## Zea mays ZEAMMB73_Zm00001d018386 Aspartate aminotransferase chloroplastic

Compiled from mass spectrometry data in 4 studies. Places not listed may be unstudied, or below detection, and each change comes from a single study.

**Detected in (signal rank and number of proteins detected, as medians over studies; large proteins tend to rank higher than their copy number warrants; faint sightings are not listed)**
  leaf; rank 41 of 1700 (1 study)
  leaf (Zea mays with Bipolaris maydis); rank 79 of 680 (1 study)
  root; rank 590 of 5200 (1 study)

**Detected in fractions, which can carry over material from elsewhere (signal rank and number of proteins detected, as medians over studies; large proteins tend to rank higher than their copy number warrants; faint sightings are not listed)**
  leaf, depleted of abundant proteins; rank 45 of 2100 (1 study)

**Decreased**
  SLB-resistant line L66 vs susceptible line L51, 4 days after B. maydis inoculation — leaves of popcorn (Zea mays) inbred plants at V4 stage inoculated with Bipolaris maydis — 6.4× (n=3)